## Tb927.11.16130 (nucleoside diphosphate kinase) in Trypanosoma brucei

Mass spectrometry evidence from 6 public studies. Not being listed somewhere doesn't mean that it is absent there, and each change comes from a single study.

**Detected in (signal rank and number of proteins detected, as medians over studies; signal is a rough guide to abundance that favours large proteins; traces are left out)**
  cultured cells; rank 42 of 3700 (4 studies, 23 to 97)
  bloodstream form; rank 44 of 3900 (1 study)

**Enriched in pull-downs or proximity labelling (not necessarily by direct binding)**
  TAC53 pull-down vs control pull-down — mitochondria-enriched lysates of Trypanosoma brucei cells — quantified only in TAC53 bait (n=3, technical repeats)